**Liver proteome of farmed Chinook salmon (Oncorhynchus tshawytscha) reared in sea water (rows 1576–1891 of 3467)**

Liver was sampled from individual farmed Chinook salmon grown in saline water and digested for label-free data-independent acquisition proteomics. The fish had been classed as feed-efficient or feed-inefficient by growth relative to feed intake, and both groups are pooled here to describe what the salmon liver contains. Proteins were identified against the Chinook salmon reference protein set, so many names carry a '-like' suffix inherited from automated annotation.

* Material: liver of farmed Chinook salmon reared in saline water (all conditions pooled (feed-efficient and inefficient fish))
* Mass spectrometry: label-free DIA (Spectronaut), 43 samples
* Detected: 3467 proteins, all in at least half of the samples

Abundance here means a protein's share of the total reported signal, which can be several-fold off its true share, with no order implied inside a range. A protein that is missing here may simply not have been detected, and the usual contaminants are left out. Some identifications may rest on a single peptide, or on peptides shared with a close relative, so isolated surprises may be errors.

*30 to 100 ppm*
id	protein
XP_024228638.1	inter-alpha-trypsin inhibitor heavy chain H2-like
XP_024228767.1	single-stranded DNA-binding protein, mitochondrial-like
XP_024228985.1	alpha-mannosidase 2-like isoform X1
XP_024229136.1	dynactin subunit 1 isoform X1
XP_024229602.1	ras-related protein Rab-1B
XP_024229959.1	host cell factor 1-like
XP_024229991.1	polyadenylate-binding protein 2-like
XP_024230402.1	calponin-3-like
XP_024230460.1	copine-3 isoform X2
XP_024230561.1	cytochrome b5-like
XP_024230604.1	acyl-CoA dehydrogenase family member 11 isoform X1
XP_024230631.1	mitochondrial enolase superfamily member 1
XP_024231061.1	inositol polyphosphate 1-phosphatase
XP_024231711.1	D-beta-hydroxybutyrate dehydrogenase, mitochondrial-like
XP_024231843.1	SAP domain-containing ribonucleoprotein-like isoform X1
XP_024232147.1	small nuclear ribonucleoprotein G
XP_024232487.1	argininosuccinate lyase isoform X1
XP_024232507.1	vitronectin-like
XP_024232642.1	lamina-associated polypeptide 2, isoforms beta/gamma-like
XP_024232880.1	methyltransferase-like protein 7A isoform X1
XP_024233269.1	plexin-B2-like
XP_024233762.1	mannosyl-oligosaccharide 1,2-alpha-mannosidase IA-like
XP_024233909.1	squalene synthase isoform X2
XP_024234233.1	platelet-activating factor acetylhydrolase-like
XP_024234398.1	ATPase family AAA domain-containing protein 3-like
XP_024234464.1	adaptin ear-binding coat-associated protein 2-like
XP_024234490.1	protein O-GlcNAcase-like
XP_024235907.1	pseudouridine-metabolizing bifunctional protein C1861.05-like
XP_024236271.1	endothelial differentiation-related factor 1 homolog
XP_024236277.1	DDRGK domain-containing protein 1
XP_024236379.1	dolichyl-diphosphooligosaccharide--protein glycosyltransferase subunit 1-like
XP_024236605.1	alpha-methylacyl-CoA racemase
XP_024236796.1	lysosome membrane protein 2-like
XP_024237528.1	ADP-ribosylation factor-like protein 8B-A isoform X1
XP_024237800.1	AP-3 complex subunit beta-1-like isoform X1
XP_024237835.1	V-type proton ATPase subunit G 1-like
XP_024237994.1	vacuolar protein sorting-associated protein 29 isoform X2
XP_024238044.1	intracellular hyaluronan-binding protein 4-like
XP_024238122.1	bactericidal permeability-increasing protein-like
XP_024238252.1	dihydropteridine reductase-like
XP_024238582.1	phospholipid-transporting ATPase 11C-like isoform X1
XP_024238685.1	N-alpha-acetyltransferase 15, NatA auxiliary subunit
XP_024238835.1	nucleophosmin-like
XP_024239405.1	E3 ubiquitin-protein ligase HUWE1-like
XP_024239481.1	serine--tRNA ligase, cytoplasmic-like
XP_024239788.1	phosphatidylinositol 5-phosphate 4-kinase type-2 gamma
XP_024239987.1	ATP-dependent RNA helicase DDX19A-like
XP_024240912.1	pre-mRNA-processing factor 6
XP_024241563.1	probable C-mannosyltransferase DPY19L1
XP_024241892.1	plectin-like isoform X1
XP_024242141.1	lethal(2) giant larvae protein homolog 2
XP_024242222.1	ATPase family AAA domain-containing protein 1-B-like
XP_024242238.1	pantothenate kinase 1-like isoform X2
XP_024242290.1	arginase-1-like
XP_024242305.1	MMS19 nucleotide excision repair protein homolog isoform X1
XP_024242349.1	COP9 signalosome complex subunit 3-like
XP_024242408.1	unconventional myosin-Id-like
XP_024242740.1	signal transducer and activator of transcription 5B-like
XP_024243006.1	ribosome-binding protein 1-like
XP_024243118.1	collagen alpha-3(VI) chain-like
XP_024243307.1	glucose-6-phosphatase-like
XP_024243754.1	glycerol-3-phosphate phosphatase
XP_024244105.1	mitochondrial pyruvate carrier 1-like
XP_024244173.1	CDGSH iron-sulfur domain-containing protein 1-like isoform X1
XP_024244582.1	mannose-1-phosphate guanyltransferase-like isoform X1
XP_024244608.1	uridine 5'-monophosphate synthase-like
XP_024244620.1	uncharacterized protein LOC112225166 isoform X1
XP_024245565.1	cytochrome c
XP_024245889.1	116 kDa U5 small nuclear ribonucleoprotein component
XP_024245939.1	myosin light chain kinase, smooth muscle-like isoform X1
XP_024246086.1	retinol dehydrogenase 8-like
XP_024246406.1	heme oxygenase 2-like
XP_024246929.1	protein SGT1 homolog
XP_024247407.1	calcyclin-binding protein
XP_024247516.1	presequence protease, mitochondrial-like
XP_024248068.1	intersectin-2-like
XP_024248252.1	uncharacterized protein LOC112227679 isoform X2
XP_024248474.1	eukaryotic translation elongation factor 1 epsilon-1
XP_024249814.1	serpin H1-like
XP_024249891.1	serrate RNA effector molecule homolog
XP_024250197.1	H/ACA ribonucleoprotein complex subunit 4-like
XP_024250255.1	peroxiredoxin-5, mitochondrial-like isoform X1
XP_024250532.1	coagulation factor IX
XP_024250576.1	tripartite motif-containing protein 16-like
XP_024250977.1	eukaryotic translation initiation factor 3 subunit H
XP_024251094.1	cytochrome b-c1 complex subunit 7-like
XP_024251112.1	lamin-A-like
XP_024251525.1	acidic leucine-rich nuclear phosphoprotein 32 family member E-like
XP_024251841.1	thiopurine S-methyltransferase isoform X1
XP_024252336.1	probable ATP-dependent RNA helicase DDX5
XP_024252338.1	signal recognition particle subunit SRP68-like
XP_024252887.1	high affinity copper uptake protein 1
XP_024253619.1	cystatin-B-like
XP_024253887.1	nucleophosmin-like
XP_024254107.1	lipopolysaccharide-responsive and beige-like anchor protein
XP_024254145.1	ufm1-specific protease 2
XP_024254220.1	mannosyl-oligosaccharide glucosidase isoform X1
XP_024254625.1	ras GTPase-activating protein-binding protein 2-like
XP_024255025.1	RNA-binding protein 45-like
XP_024255096.1	malonyl-CoA decarboxylase, mitochondrial-like
XP_024255892.1	NHL repeat-containing protein 2-like isoform X1
XP_024255931.1	apolipoprotein B-100-like
XP_024256073.1	superoxide dismutase
XP_024256140.1	tyrosine-protein phosphatase non-receptor type 11-like isoform X1
XP_024256276.1	probable ergosterol biosynthetic protein 28
XP_024256314.1	fibrinogen-like protein 1-like protein
XP_024256565.1	triosephosphate isomerase A-like
XP_024256573.1	glycogen synthase kinase-3 beta-like
XP_024257407.1	aminoacylase-1-like
XP_024257626.1	N(G),N(G)-dimethylarginine dimethylaminohydrolase 1-like
XP_024258045.1	ubiquitin-conjugating enzyme E2 N-like
XP_024258063.1	ADP-ribosylation factor GTPase-activating protein 3-like
XP_024258123.1	chromobox protein homolog 3-like isoform X1
XP_024258188.1	pyridoxal kinase-like
XP_024258446.1	low-density lipoprotein receptor-like isoform X1
XP_024258670.1	heterogeneous nuclear ribonucleoprotein A/B-like
XP_024258829.1	plastin-2
XP_024258907.1	elongation factor 1-gamma-like
XP_024258910.1	dynactin subunit 4-like
XP_024259011.1	T-complex protein 1 subunit epsilon
XP_024260001.1	eukaryotic translation initiation factor 3 subunit J-A-like
XP_024260122.1	dihydrolipoyllysine-residue succinyltransferase component of 2-oxoglutarate dehydrogenase complex, mitochondrial-like
XP_024260144.1	UPF0160 protein MYG1, mitochondrial
XP_024260493.1	poly(ADP-ribose) glycohydrolase-like
XP_024260573.1	magnesium transporter protein 1-like
XP_024260582.1	core histone macro-H2A.1-like
XP_024260993.1	AP-2 complex subunit alpha-2 isoform X1
XP_024261019.1	sorting nexin-9 isoform X1
XP_024261165.1	dynactin subunit 2-like
XP_024261314.1	heterogeneous nuclear ribonucleoprotein H-like isoform X1
XP_024261351.1	ceramide synthase 2-like
XP_024261416.1	muscleblind-like protein 2a isoform X1
XP_024261420.1	26S proteasome non-ATPase regulatory subunit 8 isoform X1
XP_024261550.1	isoleucine--tRNA ligase, cytoplasmic-like, partial
XP_024261579.1	alpha-mannosidase 2C1
XP_024261588.1	uncharacterized protein LOC112237220
XP_024261610.1	annexin A6-like
XP_024261658.1	butyrophilin subfamily 1 member A1-like
XP_024261868.1	protein ADP-ribosylarginine hydrolase-like
XP_024262062.1	protein FAM162B-like
XP_024262091.1	cathepsin K-like
XP_024262465.1	dnaJ homolog subfamily B member 11-like
XP_024262573.1	tensin-3-like isoform X1
XP_024262881.1	very-long-chain (3R)-3-hydroxyacyl-CoA dehydratase 2-like
XP_024263060.1	small nuclear ribonucleoprotein Sm D1 isoform X1
XP_024263155.1	tRNA-splicing ligase RtcB homolog, partial
XP_024263242.1	eukaryotic translation initiation factor 3 subunit I
XP_024263316.1	solute carrier family 2, facilitated glucose transporter member 2-like
XP_024264757.1	ubiquitin carboxyl-terminal hydrolase 7
XP_024264800.1	methylthioribulose-1-phosphate dehydratase
XP_024264851.1	mitochondrial import receptor subunit TOM70-like, partial
XP_024264861.1	acyl-CoA synthetase family member 2, mitochondrial-like
XP_024264911.1	NADH dehydrogenase [ubiquinone] 1 beta subcomplex subunit 6
XP_024265104.1	putative 60S ribosomal protein L37a
XP_024265198.1	mitotic checkpoint protein BUB3
XP_024265252.1	complement C3-like
XP_024265643.1	cystathionine beta-synthase-like
XP_024265727.1	NLR family CARD domain-containing protein 3-like
XP_024265830.1	alpha-2-macroglobulin receptor-associated protein
XP_024266003.1	transmembrane protein 135
XP_024266322.1	caspase-6-like
XP_024266660.1	ATPase asna1-like
XP_024267208.1	X-ray repair cross-complementing protein 5
XP_024268038.1	calmodulin
XP_024268098.1	regulator of nonsense transcripts 1-like
XP_024268147.1	coatomer subunit beta' isoform X1
XP_024268188.1	cleft lip and palate transmembrane protein 1 homolog isoform X1
XP_024268361.1	prolargin-like
XP_024268872.1	dnaJ homolog subfamily A member 2-like
XP_024268894.1	protein disulfide-isomerase TMX3-like
XP_024269176.1	serine/threonine-protein phosphatase PP1-beta catalytic subunit-like
XP_024269230.1	annexin A13-like
XP_024269233.1	receptor-interacting serine/threonine-protein kinase 3-like isoform X1
XP_024270181.1	enoyl-[acyl-carrier-protein] reductase, mitochondrial-like isoform X1
XP_024270880.1	elongation factor 1-delta-like isoform X1
XP_024271288.1	aspartoacylase-like isoform X5
XP_024271539.1	GDP-fucose protein O-fucosyltransferase 1
XP_024271543.1	transmembrane emp24 domain-containing protein 7-like
XP_024271694.1	acyl-CoA desaturase-like
XP_024271745.1	ADP-dependent glucokinase-like
XP_024271746.1	ADP-dependent glucokinase-like
XP_024271779.1	14-3-3 protein zeta-like
XP_024271911.1	putative serine protease K12H4.7
XP_024271982.1	uncharacterized protein LOC112247450
XP_024272244.1	phosphoglycerate mutase 1-like
XP_024272319.1	src substrate cortactin-like isoform X1
XP_024272324.1	FAS-associated factor 2
XP_024272415.1	SH3 domain-binding glutamic acid-rich-like protein 2
XP_024272624.1	aerolysin-like protein isoform X2
XP_024272716.1	ubiquitin-like modifier-activating enzyme ATG7
XP_024274649.1	ubiquitin carboxyl-terminal hydrolase 10-like isoform X1
XP_024274818.1	methenyltetrahydrofolate synthase domain-containing protein-like isoform X1
XP_024274890.1	60S acidic ribosomal protein P2-like
XP_024274899.1	ras-related protein R-Ras2
XP_024274970.1	arylamine N-acetyltransferase, pineal gland isozyme NAT-10-like
XP_024275931.1	protein phosphatase methylesterase 1-like
XP_024275967.1	MICOS complex subunit MIC27-like isoform X1
XP_024276031.1	60S ribosomal protein L36a
XP_024276198.1	mitochondrial peptide methionine sulfoxide reductase
XP_024276208.1	signal recognition particle 9 kDa protein-like
XP_024276699.1	dynamin-like 120 kDa protein, mitochondrial isoform X3
XP_024276805.1	polypyrimidine tract-binding protein 1-like isoform X1
XP_024277000.1	AP-1 complex subunit mu-1 isoform X1
XP_024277706.1	plasminogen activator inhibitor 1 RNA-binding protein-like isoform X1
XP_024277901.1	ataxin-2-like protein isoform X1
XP_024278109.1	protein Niban-like
XP_024278581.1	mitogen-activated protein kinase 1-like
XP_024278818.1	U1 small nuclear ribonucleoprotein 70 kDa-like
XP_024279152.1	anamorsin isoform X1
XP_024279399.1	protein O-GlcNAcase
XP_024279542.1	copper homeostasis protein cutC homolog isoform X1
XP_024280127.1	canalicular multispecific organic anion transporter 1-like
XP_024280140.1	thioredoxin-dependent peroxide reductase, mitochondrial-like isoform X1
XP_024280428.1	cytosolic purine 5'-nucleotidase isoform X1
XP_024280721.1	cysteine sulfinic acid decarboxylase-like
XP_024280988.1	ankyrin-3-like
XP_024281361.1	importin subunit alpha-4-like isoform X1
XP_024281370.1	ATP-dependent RNA helicase DDX3X-like isoform X4
XP_024281561.1	pseudouridine-5'-phosphatase-like
XP_024281878.1	septin-10-like isoform X1
XP_024282149.1	cysteine desulfurase, mitochondrial
XP_024282927.1	protein/nucleic acid deglycase DJ-1
XP_024282952.1	vesicle-associated membrane protein 3
XP_024283199.1	serine/threonine-protein phosphatase 2A 55 kDa regulatory subunit B delta isoform isoform X2
XP_024283523.1	neurofascin-like
XP_024283856.1	lysosomal protective protein
XP_024284119.1	uncharacterized protein LOC112255348
XP_024284284.1	peroxisomal membrane protein 4
XP_024284475.1	matrin-3-like
XP_024284494.1	ras GTPase-activating protein-binding protein 1-like isoform X1
XP_024284556.1	N-terminal kinase-like protein isoform X1
XP_024284932.1	V-type proton ATPase 116 kDa subunit a-like
XP_024285086.1	saxitoxin and tetrodotoxin-binding protein 1-like
XP_024285285.1	peptidyl-prolyl cis-trans isomerase D-like
XP_024285592.1	ADP-dependent glucokinase-like
XP_024285618.1	pyridine nucleotide-disulfide oxidoreductase domain-containing protein 2
XP_024286026.1	fermitin family homolog 2-like isoform X1
XP_024286150.1	sorting nexin-6
XP_024286289.1	quinone oxidoreductase PIG3
XP_024286683.1	keratin, type I cytoskeletal 18-like
XP_024286721.1	disabled homolog 2-like isoform X1
XP_024286755.1	protein prune homolog 2-like isoform X1
XP_024286829.1	density-regulated protein-like isoform X1
XP_024287122.1	galectin-9-like isoform X1
XP_024287551.1	dual specificity mitogen-activated protein kinase kinase 6
XP_024287698.1	transducin beta-like protein 2
XP_024288010.1	septin-8-A isoform X1
XP_024288440.1	beta-glucuronidase-like
XP_024288570.1	heme-binding protein 2-like
XP_024288639.1	adenylosuccinate lyase-like
XP_024288675.1	X-ray repair cross-complementing protein 6
XP_024288724.1	collagen alpha-1(I) chain-like
XP_024288748.1	coatomer subunit zeta-1-like isoform X4
XP_024288761.1	insulin-like growth factor 2 mRNA-binding protein 1 isoform X1
XP_024288774.1	eukaryotic translation initiation factor 1
XP_024288906.1	LIM and SH3 domain protein 1-like
XP_024288941.1	signal transducer and activator of transcription 3 isoform X1
XP_024288950.1	V-type proton ATPase 116 kDa subunit a-like isoform X1
XP_024288979.1	Golgi SNAP receptor complex member 2-like
XP_024289142.1	repressor of yield of DENV protein homolog
XP_024289405.1	coiled-coil domain-containing protein 47
XP_024289708.1	COP9 signalosome complex subunit 1-like
XP_024290166.1	AP-1 complex subunit sigma-1A-like isoform X1
XP_024290177.1	H/ACA ribonucleoprotein complex subunit 3-like
XP_024290275.1	splicing factor 3B subunit 2-like
XP_024290311.1	prefoldin subunit 2-like isoform X1
XP_024290340.1	ras-related protein Rab-4A-like isoform X1
XP_024290648.1	RNA-binding protein 4.1-like isoform X4
XP_024290752.1	ethanolamine-phosphate phospho-lyase
XP_024290787.1	vitamin K-dependent protein C
XP_024290924.1	3-keto-steroid reductase-like
XP_024291146.1	actin-related protein 2/3 complex subunit 5-like
XP_024291197.1	epidermal retinol dehydrogenase 2-like
XP_024291238.1	protein phosphatase 1 regulatory subunit 7
XP_024291255.1	integrin beta-1-like isoform X1
XP_024291695.1	ubiquitin carboxyl-terminal hydrolase 14-like isoform X1
XP_024291710.1	NPC intracellular cholesterol transporter 1-like
XP_024291760.1	cytochrome P450 2J2-like isoform X1
XP_024292110.1	dynactin subunit 1-like
XP_024292662.1	plasma alpha-L-fucosidase-like
XP_024292884.1	lipid droplet-associated hydrolase
XP_024292996.1	creatine kinase B-type isoform X2
XP_024293358.1	hydroxymethylglutaryl-CoA lyase, mitochondrial-like
XP_024293360.1	UDP-glucose 4-epimerase-like isoform X1
XP_024293717.1	elongation factor Ts, mitochondrial
XP_024293954.1	protein NipSnap homolog 1-like
XP_024294142.1	erlin-2 isoform X2
XP_024294255.1	septin-2 isoform X1
XP_024294563.1	glutamine--fructose-6-phosphate aminotransferase [isomerizing] 1
XP_024294713.1	splicing factor 3A subunit 1-like isoform X1
XP_024295090.1	alpha-1-antitrypsin-like
XP_024295113.1	vacuolar protein sorting-associated protein 13A-like isoform X1
XP_024296025.1	disintegrin and metalloproteinase domain-containing protein 10
XP_024296153.1	RNA-binding protein with serine-rich domain 1-like, partial
XP_024296253.1	myosin-10 isoform X1
XP_024296667.1	pyruvate dehydrogenase (acetyl-transferring) kinase isozyme 2, mitochondrial-like
XP_024296737.1	ras-related protein Rab-5A
XP_024296750.1	insulin-like growth factor 2 mRNA-binding protein 3 isoform X1
XP_024296754.1	transformer-2 protein homolog alpha
XP_024297142.1	nuclear migration protein nudC-like
XP_024297437.1	triosephosphate isomerase A
XP_024297496.1	adenylate kinase 2, mitochondrial isoform X1
XP_024297808.1	NADPH--cytochrome P450 reductase-like isoform X1
XP_024297829.1	serine/threonine-protein phosphatase 2A 65 kDa regulatory subunit A beta isoform-like
XP_024297961.1	echinoderm microtubule-associated protein-like 2 isoform X1
XP_024298108.1	puromycin-sensitive aminopeptidase isoform X1
XP_024298285.1	ras-related protein ORAB-1-like isoform X2
XP_024298834.1	COP9 signalosome complex subunit 2 isoform X1
XP_024299049.1	GMP synthase [glutamine-hydrolyzing]
XP_024299228.1	cytochrome P450 2M1
XP_024299309.1	uncharacterized protein LOC112266048 isoform X1
XP_024299856.1	ras-related protein ralB-B
XP_024300586.1	huntingtin-interacting protein 1-like
XP_024301105.1	glucose-6-phosphate exchanger SLC37A4-like
XP_024301164.1	acetolactate synthase-like protein
XP_024301457.1	ubiquitin-conjugating enzyme E2 variant 1-like